Danio rerio Histone acetyltransferase type B catalytic subunit (hat1)

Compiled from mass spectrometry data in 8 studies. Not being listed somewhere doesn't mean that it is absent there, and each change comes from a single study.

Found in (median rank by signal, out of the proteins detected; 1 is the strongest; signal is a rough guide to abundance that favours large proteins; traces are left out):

  sperm | no. 360 of 4700 (1 study)
  embryo | no. 450 of 1500 (3 studies, 340 to 1000)
  larval trunk | no. 1900 of 5700 (1 study)
  PAC2 cells | no. 2000 of 6400 (1 study)
  endothelial cells | no. 1200 of 2000 (1 study)
  liver | no. 3600 of 5200 (1 study)

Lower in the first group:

  zebrafish PAC2 embryonic cell line cultured cells | day 28 (late stationary phase) vs day 4 (early exponential phase) | 2.8× (n=3)
  zebrafish PAC2 embryonic cell line cultured cells | day 18 (early stationary phase) vs day 7 (mid-exponential phase) | 1.9× (n=3)